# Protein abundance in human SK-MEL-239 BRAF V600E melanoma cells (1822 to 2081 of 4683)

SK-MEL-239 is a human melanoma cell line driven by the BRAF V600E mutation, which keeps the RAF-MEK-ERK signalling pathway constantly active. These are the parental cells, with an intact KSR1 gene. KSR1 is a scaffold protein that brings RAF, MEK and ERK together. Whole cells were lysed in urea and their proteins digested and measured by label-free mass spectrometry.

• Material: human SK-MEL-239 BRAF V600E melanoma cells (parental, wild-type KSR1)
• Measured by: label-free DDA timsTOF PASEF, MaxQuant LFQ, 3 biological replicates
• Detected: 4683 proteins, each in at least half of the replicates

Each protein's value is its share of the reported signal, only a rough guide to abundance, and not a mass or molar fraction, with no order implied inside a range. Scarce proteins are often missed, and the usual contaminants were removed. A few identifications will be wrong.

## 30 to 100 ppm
Acetyl-CoA carboxylase 1 (ACACA); Acyl-CoA-binding domain-containing protein 5 (ACBD5); Acyl-coenzyme A thioesterase 1 (ACOT1); Double-stranded RNA-specific adenosine deaminase (ADAR); Alpha-adducin (ADD1); Acireductone dioxygenase (ADI1); ADP-ribosylhydrolase ARH3 (ADPRS); ATPase family gene 2 protein homolog A (AFG2A); Protein argonaute-4 (AGO4); Aldehyde dehydrogenase family 3 member A2 (ALDH3A2); Delta-1-pyrroline-5-carboxylate dehydrogenase, mitochondrial (ALDH4A1); Methylmalonate-semialdehyde/malonate-semialdehyde dehydrogenase [acylating], mitochondrial (ALDH6A1); Ankyrin repeat and KH domain-containing protein 1 (ANKHD1); Anillin (ANLN); Apolipoprotein E (APOE); ADP-ribosylation factor-like protein 1 (ARL1).
PRA1 family protein 3 (ARL6IP5); ADP-ribosylation factor-like protein 8A (ARL8A); Arpin (ARPIN); Beta-arrestin-1 (ARRB1); Aspartyl/asparaginyl beta-hydroxylase (ASPH); V-type proton ATPase 116 kDa subunit a 1 (ATP6V0A1); V-type proton ATPase subunit D (ATP6V1D); Aurora kinase B (AURKB); BRISC and BRCA1-A complex member 1 (BABAM1); Apoptosis regulator BAX (BAX); Tyrosine-protein kinase BAZ1B (BAZ1B); Bystin (BYSL); Carbonyl reductase [NADPH] 3 (CBR3); Coiled-coil domain-containing protein 124 (CCDC124); Coiled-coil domain-containing protein 137 (CCDC137); G2/mitotic-specific cyclin-B1 (CCNB1).
Parafibromin (CDC73); Centromere protein F (CENPF); Centrin-2 (CETN2); Craniofacial development protein 1 (CFDP1); Chromosome alignment-maintaining phosphoprotein 1 (CHAMP1); Cytoskeleton-associated protein 4 (CKAP4); Clathrin interactor 1 (CLINT1); N-acylneuraminate cytidylyltransferase (CMAS); CCR4-NOT transcription complex subunit 1 (CNOT1); Collagen alpha-1(IV) chain (COL4A1); COP9 signalosome complex subunit 6 (COPS6); Coronin-7 (CORO7); Cleavage and polyadenylation specificity factor subunit 2 (CPSF2); Cleavage and polyadenylation specificity factor subunit 3 (CPSF3); Cleavage stimulation factor subunit 1 (CSTF1); Cystathionine gamma-lyase (CTH).
Dipeptidyl peptidase 1 (CTSC); Homeobox protein cut-like 1 (CUX1); Spliceosome-associated protein CWC27 homolog (CWC27); Probable ATP-dependent RNA helicase DDX47 (DDX47); ATP-dependent RNA helicase DDX55 (DDX55); Probable ATP-dependent RNA helicase DDX56 (DDX56); Pre-mRNA-splicing factor ATP-dependent RNA helicase DHX16 (DHX16); Protein diaphanous homolog 2 (DIAPH2); Endothelin-converting enzyme 1 (ECE1); Ethylmalonyl-CoA decarboxylase (ECHDC1); EH domain-containing protein 4 (EHD4); Eukaryotic translation initiation factor 1b (EIF1B); Interferon-induced, double-stranded RNA-activated protein kinase (EIF2AK2); ER membrane protein complex subunit 2 (EMC2); Protein enabled homolog (ENAH); General transcription and DNA repair factor IIH helicase/translocase subunit XPB (ERCC3).
Erlin-2 (ERLIN2); Persulfide dioxygenase ETHE1, mitochondrial (ETHE1); FAS-associated factor 1 (FAF1); Oxaloacetate tautomerase FAHD2A, mitochondrial (FAHD2A/FAHD2B); Protein FAM98B (FAM98B); NADPH:adrenodoxin oxidoreductase, mitochondrial (FDXR); Peptidyl-prolyl cis-trans isomerase FKBP8 (FKBP8); Peptidyl-prolyl cis-trans isomerase FKBP9 (FKBP9); Protein flightless-1 homolog (FLII); Protein FRG1 (FRG1); Cyclin-G-associated kinase (GAK); Glutaryl-CoA dehydrogenase, mitochondrial (GCDH); Beta-galactosidase (GLB1); Guanine nucleotide-binding protein G(s) subunit alpha isoforms short (GNAS); Nucleolar GTP-binding protein 2 (GNL2); Guanine nucleotide-binding protein-like 3-like protein (GNL3L).
Glucosamine-6-phosphate deaminase 1 (GNPDA1); Golgin subfamily A member 3 (GOLGA3); Gephyrin (GPHN); Transmembrane glycoprotein NMB (GPNMB); GTP-binding protein 1 (GTPBP1); HIG1 domain family member 1A, mitochondrial (HIGD1A); Hyaluronan mediated motility receptor (HMMR); Heme oxygenase 2 (HMOX2); Hippocalcin-like protein 1 (HPCAL1); Estradiol 17-beta-dehydrogenase 11 (HSD17B11); Heat shock protein beta-8 (HSPB8); Protein Red (IK); U3 small nucleolar ribonucleoprotein protein IMP4 (IMP4); Inner centromere protein (INCENP); Importin-11 (IPO11); Immunity-related GTPase family Q protein (IRGQ).
Inosine triphosphate pyrophosphatase (ITPA); Protein Jumonji (JARID2); Jupiter microtubule associated homolog 2 (JPT2); Kinesin-like protein KIF2C (KIF2C); Kinesin light chain 1 (KLC1); Importin subunit alpha-5 (KPNA1); Serine beta-lactamase-like protein LACTB, mitochondrial (LACTB); Ragulator complex protein LAMTOR1 (LAMTOR1); Ragulator complex protein LAMTOR5 (LAMTOR5); LanC-like protein 2 (LANCL2); La-related protein 4 (LARP4); Galectin-3-binding protein (LGALS3BP); DNA ligase 3 (LIG3); LIM and senescent cell antigen-like-containing domain protein 1 (LIMS1); Vesicular integral-membrane protein VIP36 (LMAN2); Lysophosphatidylcholine acyltransferase 2 (LPCAT2).
Ligand-dependent nuclear receptor-interacting factor 1 (LRIF1); U6 snRNA-associated Sm-like protein LSm3 (LSM3); Microtubule-associated protein 1 light chain 3 beta (MAP1LC3B/MAP1LC3B2); Dual specificity mitogen-activated protein kinase kinase 3 (MAP2K3); Mitogen-activated protein kinase kinase kinase kinase 4 (MAP4K4); Microtubule-associated serine/threonine-protein kinase 2 (MAST2); Methyl-CpG-binding domain protein 3 (MBD3); Methylcrotonoyl-CoA carboxylase beta chain, mitochondrial (MCCC2); Mini-chromosome maintenance complex-binding protein (MCMBP); Mediator of DNA damage checkpoint protein 1 (MDC1); LRP chaperone MESD (MESD); rRNA N(6)-adenosine-methyltransferase METTL5 (METTL5); Microfibrillar-associated protein 1 (MFAP1); Mortality factor 4-like protein 1 (MORF4L1); Mortality factor 4-like protein 2 (MORF4L2); Large ribosomal subunit protein uL15m (MRPL15).
Large ribosomal subunit protein mL44 (MRPL44); Large ribosomal subunit protein mL52 (MRPL52); Small ribosomal subunit protein mS31 (MRPS31); Small ribosomal subunit protein uS7m (MRPS7); Small ribosomal subunit protein uS9m (MRPS9); RNA-binding protein Musashi homolog 2 (MSI2); Metallothionein-1X (MT1X); Protein LYRIC (MTDH); Unconventional myosin-Id (MYO1D); Unconventional myosin-Va (MYO5A); N-alpha-acetyltransferase 50 (NAA50); NEDD8-activating enzyme E1 regulatory subunit (NAE1); RNA cytidine acetyltransferase (NAT10); Condensin complex subunit 2 (NCAPH); Nuclear receptor coactivator 5 (NCOA5); Protein NDRG1 (NDRG1).
NADH dehydrogenase [ubiquinone] 1 alpha subcomplex subunit 10, mitochondrial (NDUFA10); NADH dehydrogenase [ubiquinone] 1 alpha subcomplex assembly factor 4 (NDUFAF4); NADH dehydrogenase [ubiquinone] iron-sulfur protein 2, mitochondrial (NDUFS2); Nuclear factor NF-kappa-B p105 subunit (NFKB1); Nuclear transcription factor Y subunit alpha (NFYA); 60S ribosome subunit biogenesis protein NIP7 homolog (NIP7); Neurolysin, mitochondrial (NLN); Nucleolar protein 11 (NOL11); Polynucleotide 5'-hydroxyl-kinase NOL9 (NOL9); Nardilysin (NRDC); 28S rRNA (cytosine-C(5))-methyltransferase (NSUN5); NudC domain-containing protein 3 (NUDCD3); Oxysterol-binding protein 1 (OSBP); Oxysterol-binding protein-related protein 9 (OSBPL9); Succinyl-CoA:3-ketoacid coenzyme A transferase 1, mitochondrial (OXCT1); Protein PBDC1 (PBDC1).
Choline-phosphate cytidylyltransferase A (PCYT1A); Protein RRP5 homolog (PDCD11); Protein disulfide-isomerase A5 (PDIA5); PDZ and LIM domain protein 4 (PDLIM4); PDZ and LIM domain protein 5 (PDLIM5); Pyridoxal kinase (PDXK); Phosphopentomutase (PGM2); 14 kDa phosphohistidine phosphatase (PHPT1); Phosphatidylinositol 3-kinase regulatory subunit alpha (PIK3R1); 1-phosphatidylinositol 4,5-bisphosphate phosphodiesterase beta-3 (PLCB3); Polymerase delta-interacting protein 2 (POLDIP2); Peptidyl-prolyl cis-trans isomerase-like 4 (PPIL4); Serine/threonine-protein phosphatase 2A 65 kDa regulatory subunit A beta isoform (PPP2R1B); Protein phosphatase 3 catalytic subunit alpha (PPP3CA); Protein regulator of cytokinesis 1 (PRC1); Serine/threonine-protein kinase PRP4 homolog (PRP4K).
Pre-mRNA-processing factor 6 (PRPF6); Phosphoribosyl pyrophosphate synthase-associated protein 2 (PRPSAP2); Peroxiredoxin-like 2A (PRXL2A); Prostamide/prostaglandin F synthase (PRXL2B); 26S proteasome non-ATPase regulatory subunit 9 (PSMD9); Proteasome activator complex subunit 1 (PSME1); Small ribosomal subunit protein mS39 (PTCD3); Protein tyrosine phosphatase type IVA 2 (PTP4A2); Pumilio homolog 1 (PUM1); Transcriptional regulator protein Pur-beta (PURB); Periodic tryptophan protein 2 homolog (PWP2); Transcriptional regulator QRICH1 (QRICH1); Rab3 GTPase-activating protein catalytic subunit (RAB3GAP1); Geranylgeranyl transferase type-2 subunit beta (RABGGTB); RNA guanine-N7 methyltransferase activating subunit (RAMAC); Ras-related protein Rap-2b (RAP2B).
RNA-binding protein 12 (RBM12); RNA-binding protein 25 (RBM25); RNA 3'-terminal phosphate cyclase-like protein (RCL1); Receptor expression-enhancing protein 5 (REEP5); RAB11-binding protein RELCH (RELCH); All-trans-retinol 13,14-reductase (RETSAT); Rho-related GTP-binding protein RhoG (RHOG); Ribosome production factor 2 homolog (RPF2); RRP15-like protein (RRP15); Protein S100-A6 (S100A6); Phosphatidylinositol-3-phosphatase SAC1 (SACM1L); Spliceosome associated factor 3, U4/U6 recycling protein (SART3); Scavenger receptor class B member 1 (SCARB1); Protein SCO2 homolog, mitochondrial (SCO2); Nucleoporin SEH1 (SEH1L); Sentrin-specific protease 1 (SENP1).
Serine hydroxymethyltransferase, cytosolic (SHMT1); Superkiller complex protein 2 (SKIC2); Mitochondrial adenyl nucleotide antiporter SLC25A24 (SLC25A24); Anion exchange protein 2 (SLC4A2); Schlafen family member 5 (SLFN5); SWI/SNF-related matrix-associated actin-dependent regulator of chromatin subfamily A member 4 (SMARCA4); Survival of motor neuron-related-splicing factor 30 (SMNDC1); Synaptosomal-associated protein 23 (SNAP23); Sterol O-acyltransferase 1 (SOAT1); Signal peptidase complex subunit 2 (SPCS2); Serine/arginine-rich splicing factor 5 (SRSF5); Cohesin subunit SA-2 (STAG2); Syntaxin-12 (STX12); Succinate--CoA ligase [ADP-forming] subunit beta, mitochondrial (SUCLA2); Symplekin (SYMPK); Transcription initiation factor TFIID subunit 10 (TAF10).
Treacle protein (TCOF1); Telomeric repeat-binding factor 2-interacting protein 1 (TERF2IP); Testis-expressed protein 10 (TEX10); Transcription factor A, mitochondrial (TFAM); THO complex subunit 2 (THOC2); Thymocyte nuclear protein 1 (THYN1); Mitochondrial import inner membrane translocase subunit Tim10 (TIMM10); Mitochondrial import inner membrane translocase subunit Tim13 (TIMM13); Tight junction protein 1 (TJP1); Translation machinery-associated protein 16 (TMA16); Trimeric intracellular cation channel type B (TMEM38B); Transmembrane protein 43 (TMEM43); Transportin-3 (TNPO3); Tensin-1 (TNS1); Toll-interacting protein (TOLLIP); EKC/KEOPS complex subunit TP53RK (TP53RK).
tRNA (adenine(58)-N(1))-methyltransferase catalytic subunit TRMT61A (TRMT61A); Tetratricopeptide repeat protein 4 (TTC4); Tubulin gamma-1 chain (TUBG1/TUBG2); 5,6-dihydroxyindole-2-carboxylic acid oxidase (TYRP1); Ubiquitin-like modifier-activating enzyme 5 (UBA5); Nucleolar transcription factor 1 (UBTF); UBX domain-containing protein 7 (UBXN7); Ubiquitin carboxyl-terminal hydrolase isozyme L5 (UCHL5); E3 UFM1-protein ligase 1 (UFL1); U3 small nucleolar RNA-associated protein 6 homolog (UTP6); Vasodilator-stimulated phosphoprotein (VASP); Vacuolar protein sorting-associated protein 11 homolog (VPS11); Vacuolar protein sorting-associated protein 33B (VPS33B); Serine/threonine-protein kinase VRK2 (VRK2); WD repeat-containing protein 5 (WDR5); ATPase WRNIP1 (WRNIP1).
Exportin-7 (XPO7); Zinc finger CCCH domain-containing protein 15 (ZC3H15); E3 ubiquitin-protein ligase ZFP91 (ZFP91); Centromere/kinetochore protein zw10 homolog (ZW10).